## Hordeum vulgare Uncharacterized protein (A0A287JJM0)

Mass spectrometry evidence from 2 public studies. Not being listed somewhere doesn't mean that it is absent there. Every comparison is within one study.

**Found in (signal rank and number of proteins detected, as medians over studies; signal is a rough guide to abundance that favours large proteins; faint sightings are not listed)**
* shoot	no. 280 of 1800 (1 study)
* root	no. 350 of 1900 (1 study)
* root tip	no. 2200 of 3900 (1 study)